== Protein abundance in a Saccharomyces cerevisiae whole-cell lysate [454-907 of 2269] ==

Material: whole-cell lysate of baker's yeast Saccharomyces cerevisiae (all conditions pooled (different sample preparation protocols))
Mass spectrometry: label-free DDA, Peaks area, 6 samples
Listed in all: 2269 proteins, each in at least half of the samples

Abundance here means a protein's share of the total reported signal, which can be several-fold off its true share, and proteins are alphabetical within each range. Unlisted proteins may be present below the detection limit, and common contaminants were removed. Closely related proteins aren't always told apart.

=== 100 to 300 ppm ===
ADY2
AIM17
AIM45
AIM9
AIP1
ALD5
ALO1
ALT1
AMS1
APE1
APE4
APT1
ARC18
ARC35
ARC40
ARF1
ARO9
ARP2
ARP3
ASN1
ATO2
ATP15
ATP16
ATP17
BAT2
BMH1
BNA1
BNA6
CBR1
CCP1
CCT2
CCT4
CCT5
CCT6
CCT8
CDS1
CIR2
CIT3
COX9
CPR5
CPS1
CRN1
CTP1
CUB1
DAK1
DBP2
DBP5
DBP9
DCS1
DCS2
DEF1
DNM1
DSK2
EDE1
EGD1
EHT1
EIS1
EMI2
ERG12
ERG26
ERG3
ERG5
FES1
FMP52
FPR3
FRD1
FSF1
FUN12
FUR1
GAR1
GCN1
GCV1
GCV2
GET3
GGC1
GLC3
GLR1
GND2
GOR1
GPD2
GPT2
GRE3
GSF2
GUK1
GUT1
HCH1
HCR1
HEM2
HFD1
HIS5
HMF1
HMG1
HRI1
HTS1
HXT2
HXT6
HYR1
ICL2
JEN1
KAP95
KES1
LEU2
LIA1
LSB3
MAE1
MAM33
MCA1
MCK1
MDM38
MES1
MHO1
MIC60
MIS1
MLC1
MRH1
MSC7
MTD1
MXR1
NAP1
NAT1
NCE102
NCL1
NHP2
NHP6A
NIT3
NPL3
NPT1
NQM1
NSP1
ODC1
OM14
PCS60
PDX3
PET10
PFY1
PHB1
PHB2
PMI40
POL30
POT1
PRC1
PRE1
PRE10
PRE2
PRE3
PRE4
PRE5
PRE8
PRE9
PRO2
PRO3
PRS5
PUB1
PUP2
PYC1
PYC2
PYP1
QCR10
QNS1
RAD23
RFA1
RHO1
RIB3
RNA1
RPA135
RPA190
RPB2
RPE1
RPL14B
RPL15A
RPL17B
RPL22A
RPL24A
RPL24B
RPL26A
RPL26B
RPL33A
RPL33B
RPL34A
RPL36B
RPL37A
RPL43A
RPL8B
RPN10
RPN11
RPN12
RPN3
RPN5
RPN6
RPN7
RPN9
RPO21
RPT1
RPT2
RPT3
RRP5
RSP5
RVB1
RVB2
SAC1
SCL1
SCS2
SDS24
SEC13
SEC17
SEC21
SEC26
SEC31
SER33
SMT3
SPF1
SPS19
SPT16
SRP1
SRV2
SSA3
SSD1
SSS1
SUI1
SUI2
TCP1
TES1
TFA2
THR1
TIF34
TIF35
TIF5
TIM11
TIM9
TKL2
TMA10
TMA17
TOM70
TPM1
TRP2
TRP3
TSL1
UBC1
UBP6
UGA1
URA1
URA5
URA7
VAC8
VMA5
WRS1
YAT1
YDL086W
YGP1
YGR054W
YGR130C
YHM2
YIP3
YKL187C
YKR018C
YKT6
YML131W
YMR099C
YMR196W
YMR31
YNL247W
YNR034W-A
YPL225W
YPR010C-A
YPR1
YRO2
ZPR1

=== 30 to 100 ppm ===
AAP1
ACP1
AIM41
ARB1
ARC15
ARC19
ARF2
ARX1
ATO3
ATP18
BBC1
BMH2
BNA4
CAB2
CDC10
CDC12
CDC3
CDC37
CDC42
CIR1
CKA2
CLC1
CRM1
CRP1
DLD2
DPL1
DYS1
ECM14
ECM4
EMP24
ENT3
ERG25
ERG27
ERG28
ERP1
ERV25
EXG1
FKS1
FPR2
GCS1
GGA2
GPP1
GRE2
GRX5
GTT1
HAS1
HBN1
HEF3
HEM12
HEM15
HOG1
HRP1
HXT5
IDP3
IRC24
ISD11
LYS20
MAP1
MAS2
MDH2
MDJ1
MEF1
MET22
MGE1
MKT1
MMS2
MNP1
MPM1
MRT4
MSS116
MSS51
NAB3
NEW1
NIF3
NNR1
NOG1
NOP2
NUG1
NUP145
NUP2
ODC2
OLE1
PAN5
PCM1
PDX1
PIM1
PMT1
PMT2
PNP1
POB3
PRD1
PRE7
PRS1
PRS2
PRS3
PUP1
RAS2
RBL2
RDL2
REE1
RET3
RHO3
RIB4
RIM4
RNQ1
RNR1
RPA49
RPB5
RPC19
RPC40
RPL13A
RPL14A
RPL16A
RPL21A
RPL4A
RPL8A
RPL9A
RPL9B
RPS28B
RPS29A
RRB1
RTC3
RTG2
RVS161
RVS167
SCW4
SDS22
SDS23
SEC18
SEC4
SEC61
SHB17
SHP1
SLA2
SNF1
SOL2
SOL4
SPT5
SRP68
SRP72
SSH1
STE24
STR3
SUI3
SVF1
SYP1
TIF6
TIM10
TIM23
TIM44
TIM50
TMT1
TOM20
TOM22
TPA1
TPD3
TRM1
TRM112
TRP4
TRX3
TUB3
TUM1
TUP1
TWF1
UBC13
UBC4
URA4
VMA6
VPH1
VPS21
XPT1
XRN1
YAT2
YBL036C
YBR085C-A
YER156C
YGL242C
YJL068C
YJR096W
YKL033W-A
YLR179C
YME1
YME2
YMR027W
YOP1
YPT7
YSA1